MRPL37 Large ribosomal subunit protein mL37, Homo sapiens (entries 1 to 281 of 845)

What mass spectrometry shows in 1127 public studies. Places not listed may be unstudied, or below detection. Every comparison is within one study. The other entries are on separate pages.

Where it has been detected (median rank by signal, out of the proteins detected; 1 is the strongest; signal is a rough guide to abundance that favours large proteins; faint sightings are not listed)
• OV231 cells	#500 of 7200 (1 study)
• pancreatic cancer cells	#480 of 6300 (3 studies, 450 to 610)
• prostate tumor orthograft (Homo sapiens with Mus musculus)	#360 of 3000 (1 study)
• PEO1 cells	#700 of 6300 (1 study)
• N/TERT-1 keratinocytes	#820 of 6900 (1 study)
• BT12 cells	#490 of 2400 (1 study)
• SW1710 cells	#510 of 2500 (1 study)
• KYSE-270 cells	#940 of 8300 (1 study)
• KM12L4a cells	#790 of 5600 (1 study)
• proximal tubular epithelial cells	#870 of 6400 (1 study)
• prostate cancer organoids	#930 of 7100 (1 study)
• cardiac microtissue	#650 of 3300 (1 study)
• Calu-3 cells	#970 of 7400 (2 studies, 920 to 1000)
• TT cells	#1000 of 8100 (1 study)
• Merkel cell carcinoma xenograft tumor (Homo sapiens with Mus musculus)	#1200 of 11000 (1 study)
• NCI-H660 cells	#1100 of 9500 (1 study)
• KM12C cells	#970 of 6800 (1 study)
• SU.86.86 cells	#1100 of 7900 (1 study)
• OV81.2 cells	#1000 of 7200 (1 study)
• induced hepatocytes	#920 of 5900 (1 study)
• LNCaP AI cells	#1000 of 6700 (1 study)
• Huh7 cells (Homo sapiens with MERS coronavirus)	#1000 of 6900 (1 study)
• SW1463 cells	#1100 of 8600 (1 study)
• H441 cells	#1100 of 7600 (3 studies, 900 to 1700)
• LS180 cells	#1300 of 11000 (1 study)
• LNCaP cells	#910 of 5000 (8 studies, middle half 780 to 1100)
• cervical squamous cell carcinoma cells	#1000 of 6300 (1 study)
• PSN1 cells	#1200 of 8900 (1 study)
• OVCAR-3 cells	#1200 of 8700 (2 studies, 670 to 1800)
• prostate cancer cells	#900 of 4500 (4 studies, 170 to 1100)
• HBLAK cells	#660 of 2400 (1 study)
• RH36 cells	#880 of 4300 (1 study)
• iPSC-derived endothelial cells	#1100 of 6700 (1 study)
• SCaBER cells	#990 of 5400 (1 study)
• HEK293A cells	#910 of 4400 (1 study)
• osteosarcoma cells	#1200 of 7100 (1 study)
• bladder cancer cell lines	#960 of 4900 (1 study)
• LS1034 cells	#1200 of 7900 (1 study)
• H4 cells	#1000 of 5100 (1 study)
• anterior lens capsule	#1100 of 5500 (1 study)
• giant cell tumor of bone cells	#1200 of 7000 (1 study)
• patient-derived tumoroids	#1200 of 6600 (1 study)
• T-REx-293 cells	#1200 of 7100 (2 studies, 1100 to 1400)
• UM-UC-3 cells	#950 of 4100 (2 studies, 920 to 980)
• MEL202 R625G-DEG cells	#1300 of 7900 (1 study)
• CuFi-5 cells	#900 of 3700 (1 study)
• 22Rv1 cells	#1100 of 5600 (6 studies, 580 to 2300)
• Mast97 cells	#1400 of 8700 (1 study)
• RD cells	#1300 of 7700 (2 studies, 1100 to 1600)
• NCI-H292 cells	#680 of 2000 (1 study)
• HSC-6 cells	#860 of 3200 (1 study)
• Flp-In T-REx 293 cells	#1400 of 8300 (1 study)
• 1411H cells	#700 of 2100 (1 study)
• 293T cells (Homo sapiens with Severe acute respiratory syndrome coronavirus 2)	#1300 of 7600 (1 study)
• VM-Cub-1 cells	#750 of 2400 (1 study)
• cultured breast cell line	#1300 of 6900 (1 study)
• cultured cancer cells	#1400 of 8300 (1 study)
• KM12SM cells	#1300 of 6700 (1 study)
• SeAx cells	#910 of 3500 (1 study)
• mammary xenograft tumor (Homo sapiens with Mus musculus)	#1400 of 8100 (1 study)
• colorectal cancer organoids	#1200 of 6200 (3 studies, 1100 to 1400)
• iPSC-derived cardiac cells	#1300 of 6800 (1 study)
• U-87 MG cells	#1400 of 7400 (3 studies, 930 to 1700)
• PLB-985 cells	#1200 of 5900 (1 study)
• D283 Med cells	#1600 of 9600 (1 study)
• KCNR cells	#1500 of 8700 (1 study)
• HL-60 cells	#1200 of 5400 (5 studies, 490 to 1600)
• CHP-212 cells	#700 of 1900 (1 study)
• EA.hy926 cells	#1400 of 7900 (2 studies, 1200 to 1700)
• HPAC cells	#1300 of 6100 (1 study)
• U251 cells	#1200 of 5400 (3 studies, 1100 to 1600)
• MAST109 cells	#1500 of 8700 (1 study)
• KM12 cells	#1200 of 5500 (2 studies, 950 to 1400)
• Calu-3 cells (Homo sapiens with Severe acute respiratory syndrome coronavirus 2)	#1400 of 7400 (4 studies, 960 to 2600)
• Huh7 cells (Homo sapiens with SARS coronavirus)	#1300 of 6500 (1 study)
• CD4+ T cells	#1400 of 7700 (2 studies, 1100 to 1800)
• iPSC-derived cardiomyocytes	#1300 of 6000 (7 studies, 1100 to 2000)
• colon goblet cells	#1400 of 6800 (1 study)
• 451Lu cells	#1000 of 4000 (1 study)
• Huh7 cells (Homo sapiens with Severe acute respiratory syndrome coronavirus 2)	#1300 of 5900 (2 studies, 1200 to 1400)
• pericytes	#1300 of 6500 (1 study)
• OECM-1 cells	#1400 of 6700 (1 study)
• Burkitt lymphoma tumor	#1200 of 4900 (1 study)
• SK-MEL-28 cells	#1400 of 7000 (2 studies, 1100 to 1700)
• SaOS-2 cells	#1400 of 7000 (1 study)
• A2780 cells	#1300 of 6100 (4 studies, 970 to 1900)
• HepAD38 cells	#1100 of 4400 (1 study)
• A549-hACE2 cells	#1400 of 6700 (1 study)
• MNT-1 cells	#1300 of 5800 (2 studies, 1100 to 1500)
• MEG-01 cells	#1500 of 7300 (2 studies, 1400 to 1500)
• limbal epithelial stem cells	#1100 of 4100 (1 study)
• CHLA-266 cells	#910 of 2700 (1 study)
• gastric cancer cell lines	#1500 of 7500 (1 study)
• valve interstitial cells	#1500 of 7600 (1 study)
• endothelial colony forming cells	#1600 of 8300 (1 study)
• A549-hACE2 cells (Homo sapiens with Severe acute respiratory syndrome coronavirus 2)	#1400 of 6700 (1 study)
• EBC-1 cells	#1500 of 7100 (1 study)
• HMC3 cells	#1600 of 8100 (2 studies, 1000 to 2200)
• lung endothelial cells	#1600 of 8500 (1 study)
• transplanted colon organoids	#1200 of 4700 (1 study)
• A549 cells (Homo sapiens with Influenza B virus)	#1300 of 5300 (1 study)
• kidney endothelial cells	#1700 of 8500 (1 study)
• HUVEC-CS cells	#1400 of 5900 (1 study)
• SW620 cells	#1500 of 6500 (5 studies, 1100 to 1800)
• SK-N-BE(2) cells	#1500 of 6600 (2 studies, 1300 to 1600)
• MIA PaCa-2 cells	#1400 of 6100 (9 studies, middle half 1100 to 1600)
• 293T cells	#1300 of 5400 (2 studies)
• SD-1 cells	#1400 of 5700 (1 study)
• BE(2)-C cells	#1400 of 5400 (2 studies, 1100 to 1600)
• A549 cells (Homo sapiens with Human adenovirus C serotype 5)	#1400 of 5600 (1 study)
• differentiated neural progenitor cells	#1400 of 5900 (1 study)
• HT-29 cells	#1600 of 7100 (6 studies, 780 to 2200)
• rectal cancer	#1200 of 4000 (1 study)
• induced pluripotent stem cells	#1600 of 7700 (15 studies, middle half 1300 to 2000)
• HSMM-C3 cells	#1200 of 4100 (1 study)
• osteoblasts	#1600 of 7100 (1 study)
• cholangiocytes	#1600 of 7500 (1 study)
• TEX cells	#1500 of 6800 (1 study)
• 1BR3-hTERT cells	#1600 of 7400 (1 study)
• HepG2 cells	#1400 of 5800 (21 studies, middle half 1200 to 1700)
• acute myeloid leukemia cells	#1200 of 4300 (1 study)
• OCI-AML5 cells	#1400 of 5900 (1 study)
• colorectal adenoma	#1400 of 5200 (2 studies, 1300 to 1400)
• brain endothelial cells	#1700 of 8500 (1 study)
• endometrium	#1200 of 4000 (1 study)
• lung adenocarcinoma cells	#1600 of 7100 (2 studies, 490 to 2700)
• SK-N-BE(2) cells (Homo sapiens with Human alphaherpesvirus 3)	#1400 of 5600 (1 study)
• iPSC-derived myoblasts	#1400 of 5700 (1 study)
• CD8+ CAR-T cells	#1500 of 6400 (1 study)
• gingival epithelial cells	#640 of 1100 (1 study)
• ME-1 cells	#1500 of 5800 (1 study)
• iPSC-derived neural cells	#1700 of 8300 (1 study)
• LUHMES cells	#1300 of 4700 (2 studies, 1100 to 1500)
• choroid plexus organoids	#1500 of 6300 (1 study)
• astrocytes (Homo sapiens with Human immunodeficiency virus 1 with Severe acute respiratory syndrome coronavirus 2)	#1400 of 5600 (1 study)
• THP-1 cells (Homo sapiens with Semliki Forest virus)	#1400 of 4900 (1 study)
• WM239A cells	#1600 of 7200 (1 study)
• SIG-M5 cells	#1500 of 5800 (1 study)
• SKM-1 cells	#1500 of 6000 (1 study)
• neural progenitor cells	#1700 of 7300 (3 studies, 1500 to 2800)
• ML-2 cells	#1500 of 5800 (1 study)
• mobilized peripheral blood CD34+ cells	#1800 of 8300 (1 study)
• bile duct	#1300 of 4600 (1 study)
• SH-SY5Y cells	#1700 of 7300 (14 studies, middle half 1300 to 1900)
• A549 cells (Homo sapiens with Influenza A virus)	#1700 of 7100 (4 studies, 1300 to 2100)
• MM.1S cells	#1500 of 5600 (8 studies, middle half 1400 to 1800)
• KG-1 cells	#1500 of 6000 (1 study)
• PANC-1 and stellate cell co-culture	#880 of 2000 (1 study)
• Huh7 cells	#1700 of 7300 (10 studies, middle half 1200 to 2000)
• CD4+ CAR-T cells	#1400 of 5100 (1 study)
• astrocytes (Homo sapiens with Severe acute respiratory syndrome coronavirus 2)	#1500 of 5600 (1 study)
• MV4-11 cells	#1600 of 6300 (6 studies, 1200 to 1900)
• SUM159PT cells	#1500 of 5600 (5 studies, 1300 to 2400)
• EOL-1 cells	#1500 of 5900 (1 study)
• bone marrow mesenchymal stem cells	#1500 of 5500 (2 studies, 1200 to 1700)
• HEK293T cells	#1500 of 5500 (40 studies, middle half 1100 to 1900)
• NB1 cells	#1800 of 8300 (2 studies, 1800 to 1900)
• Hep3B2.1-7 cells	#1600 of 6600 (1 study)
• NCI-H929 cells	#1800 of 8500 (1 study)
• HEK293 Flp-In cells	#1800 of 8400 (1 study)
• LS174T cells	#1400 of 4700 (2 studies, 1300 to 1500)
• colon organoids	#1500 of 5400 (2 studies)
• MM6 cells	#1500 of 5900 (1 study)
• cardiac organoids	#1500 of 5200 (2 studies, 800 to 2100)
• NBL-S cells	#1300 of 3900 (1 study)
• NCI-H23 cells	#1600 of 6100 (2 studies, 650 to 2500)
• VCaP cells	#1600 of 6300 (2 studies, 1400 to 1800)
• RPMI-8226 cells	#1600 of 6200 (2 studies, 1200 to 2000)
• A549 cells (Homo sapiens with Simian adenovirus Y25 with Severe acute respiratory syndrome coronavirus 2)	#1600 of 6400 (1 study)
• OE19 cells	#1200 of 3200 (1 study)
• SNU-C5 cells (Homo sapiens with Escherichia coli)	#2000 of 9100 (1 study)
• LM3 cells	#1500 of 5300 (1 study)
• SK-N-SH cells (Homo sapiens with Severe acute respiratory syndrome coronavirus 2)	#1400 of 4600 (1 study)
• pancreatic β-like cell spheroids	#1000 of 2400 (1 study)
• MCF7 and T47D cells	#1800 of 7400 (1 study)
• embryonic stem cells	#1700 of 7100 (6 studies, 790 to 1800)
• OCI-AML3 cells	#1400 of 4300 (3 studies, 1100 to 1400)
• HEK293 cells	#1600 of 6000 (46 studies, middle half 1200 to 1800)
• Ewing sarcoma cells	#1800 of 7300 (1 study)
• right atrium	#1500 of 5200 (2 studies, 1400 to 1600)
• HCT116 cells	#1500 of 5400 (32 studies, middle half 1200 to 1700)
• SU-DIPGXIII cells	#1100 of 2600 (1 study)
• NLF cells	#1200 of 3600 (1 study)
• lymphoma cell lines	#2000 of 9100 (1 study)
• LN-229 cells	#1100 of 2900 (1 study)
• DKFZ-BT40 cells	#1600 of 5600 (1 study)
• H292 cells	#860 of 1700 (1 study)
• MOLM-13 cells	#1500 of 4800 (4 studies, 1200 to 1800)
• enteroids	#1700 of 6300 (1 study)
• Panc 10.05 cells	#1600 of 5500 (1 study)
• neural stem cells	#1900 of 8400 (2 studies, 1700 to 2100)
• H1299 cells	#1800 of 7300 (3 studies, 1700 to 2100)
• SW480 cells	#1700 of 6700 (8 studies, middle half 1500 to 2200)
• liver endothelial cells	#1900 of 8400 (1 study)
• RS4;11 cells	#1600 of 5800 (1 study)
• induced neurons	#1800 of 7000 (4 studies, 1400 to 1900)
• JHOC-5 cells	#1800 of 6900 (2 studies, 1700 to 1800)
• brain microvascular endothelial cells	#1500 of 4900 (5 studies, 1200 to 1600)
• SCC-25 cells	#1200 of 3300 (1 study)
• SK-N-SH cells	#1200 of 3300 (1 study)
• iPSC-derived cardiomyocyte differentiation culture	#1400 of 4400 (1 study)
• AML blasts	#1600 of 5800 (2 studies, 1300 to 2000)
• GSC456 glioblastoma stem cells	#1800 of 7000 (1 study)
• leukemic stem/progenitor cells	#1900 of 7800 (1 study)
• UMRC-2 cells	#1100 of 2400 (1 study)
• AGS cells	#1600 of 5300 (3 studies, 1400 to 1600)
• blood outgrowth endothelial cells	#2000 of 8300 (1 study)
• kidney tubular epithelial cells	#2100 of 9200 (1 study)
• liver spheroids	#1700 of 5900 (1 study)
• SK-BR-3 cells	#1400 of 4400 (2 studies, 1300 to 1500)
• stem cell-derived cerebral organoids	#1600 of 5600 (1 study)
• low-grade serous ovarian cancer cells	#1300 of 3400 (1 study)
• AML cells	#1700 of 5800 (4 studies, 1400 to 2000)
• Hs 578T cells	#1600 of 5600 (2 studies, 1200 to 2100)
• intestinal organoid monolayers (Homo sapiens with microbial community)	#1700 of 6300 (1 study)
• bone marrow plasma cells	#1500 of 4900 (2 studies, 1300 to 1800)
• SET-2 cells	#1700 of 5900 (1 study)
• tumor pericytes	#1600 of 5600 (1 study)
• MCF-7 cells	#1600 of 5000 (27 studies, middle half 1400 to 2000)
• left atrium	#1600 of 5300 (1 study)
• pericytes (Homo sapiens with Human immunodeficiency virus 1 with Severe acute respiratory syndrome coronavirus 2)	#1800 of 6500 (1 study)
• skin organoid epidermis	#1800 of 7100 (1 study)
• fibroblasts (Homo sapiens with Human betaherpesvirus 5)	#1800 of 6900 (1 study)
• GP2d cells	#1700 of 6200 (1 study)
• cardiac endothelial cells	#2000 of 8400 (1 study)
• SW480 and SW620 cells	#1300 of 3700 (1 study)
• pericytes (Homo sapiens with Severe acute respiratory syndrome coronavirus 2)	#1800 of 6500 (1 study)
• kidney tubulointerstitium	#1800 of 6800 (1 study)
• SNU-C5 cells	#2000 of 8000 (1 study)
• SiHa cells (Homo sapiens with Human papillomavirus type 16)	#1400 of 3900 (1 study)
• Mono-Mac-6 cells	#1700 of 6000 (1 study)
• glioma stem cells	#1900 of 7000 (3 studies, 1200 to 2100)
• SW1990 cells	#1900 of 7000 (1 study)
• organotypic epidermis	#1800 of 6700 (1 study)
• iPSC-derived neuronal cells	#2000 of 7600 (1 study)
• liver metastasis	#1900 of 7000 (1 study)
• A549-ACE2 cells	#1700 of 5700 (3 studies, 1400 to 1900)
• SKOV3-IP1 cells	#1800 of 6300 (1 study)
• NUGC-4 cells	#1100 of 2300 (1 study)
• endothelial cells	#1500 of 4300 (1 study)
• MCF10A cells	#1500 of 4500 (10 studies, middle half 1400 to 1700)
• iPSC-derived neurons	#1900 of 6800 (6 studies, 1500 to 2600)
• MO3.13 cells	#1100 of 2400 (2 studies)
• OKF6/TERT1 cells	#1500 of 4100 (1 study)
• BT40 cells	#1600 of 4600 (1 study)
• UT-7 cells	#1700 of 5900 (1 study)
• BLM cells	#2000 of 7700 (1 study)
• OCI-Ly1 cells	#2000 of 7900 (1 study)
• T47D cells	#1600 of 4800 (7 studies, 1200 to 3200)
• iPSC-derived astrocytes	#1900 of 6800 (4 studies, 1300 to 2200)
• HFF-1 cells (Homo sapiens with Human betaherpesvirus 5)	#1600 of 5100 (1 study)
• OVSAHO cells	#1600 of 5000 (1 study)
• SK-N-SH cells (Homo sapiens with West Nile virus)	#1300 of 3200 (1 study)
• DKFZ-BT66 cells	#1700 of 5700 (1 study)
• RKO cells	#1700 of 5600 (8 studies, middle half 1600 to 2000)
• OMM2.3 cells	#1300 of 3300 (1 study)
• KG-1a cells	#1800 of 6000 (1 study)
• prefrontal cortex	#2100 of 8500 (1 study)
• N/TERT keratinocytes	#1600 of 4700 (1 study)
• Caco-2 cells (Homo sapiens with Severe acute respiratory syndrome coronavirus 2)	#1700 of 5100 (4 studies, 1200 to 1800)
• colon cancer cells	#1800 of 6100 (1 study)
• A431 cells	#1800 of 6200 (4 studies, 1200 to 2500)
• heart left ventricle	#1500 of 4300 (4 studies, 1400 to 1700)
• hESC-derived organoids	#2000 of 7200 (1 study)
• UPMD2 cells	#1300 of 3200 (1 study)
• occipital artery	#1500 of 4200 (1 study)
• WaGa cells (Homo sapiens with Merkel cell polyomavirus)	#1500 of 4200 (1 study)
• glioblastoma cells	#1900 of 6400 (5 studies, 900 to 2700)
• Caco-2 cells	#1700 of 5200 (5 studies, 1200 to 3100)
• cultured adipocytes	#1800 of 6000 (1 study)
• coronary artery endothelial cells	#1600 of 4700 (3 studies, 1500 to 2500)
• IMR-32 cells	#1300 of 3200 (1 study)
• K562 cells	#1900 of 6100 (21 studies, middle half 1600 to 2100)
• NUGC cells	#1100 of 2200 (1 study)
• A549-ACE2 cells (Homo sapiens with Severe acute respiratory syndrome coronavirus 2)	#1800 of 5700 (3 studies, 1300 to 1800)
• differentiated neurons	#1300 of 3200 (1 study)
• monocyte-derived macrophages	#1800 of 5800 (5 studies, 930 to 3200)
• NT2 cells	#1900 of 6100 (2 studies, 1400 to 2300)
• astrocytes	#1500 of 4000 (3 studies, 1300 to 1800)
• NB4 cells	#1700 of 4900 (2 studies, 1600 to 1800)
• epithelial cells	#1300 of 2900 (1 study)